SUVH3 Histone-lysine N-methyltransferase, H3 lysine-9 specific SUVH3, Arabidopsis thaliana [Q9C5P4]

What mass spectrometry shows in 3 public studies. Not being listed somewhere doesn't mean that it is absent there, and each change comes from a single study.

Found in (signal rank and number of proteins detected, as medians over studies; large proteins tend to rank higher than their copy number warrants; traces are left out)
seedling	no. 3800 of 5800 (1 study)

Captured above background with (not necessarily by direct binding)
histone H2B-TurboID pull-down vs nuclear TurboID-YFP control [biotin-labelled streptavidin pull-downs from transgenic Arabidopsis thaliana seedlings expressing nuclear TurboID-YFP]: 5.1x (n=3)
TurboID-ROP6 pull-down vs TurboID-YFP alone, both mock-treated [streptavidin pull-downs from 7-day-old Arabidopsis thaliana seedlings expressing TurboID-Venus-ROP6 vs streptavidin pull-downs from 7-day-old Arabidopsis thaliana seedlings expressing TurboID-YFP]: 28x (n=3)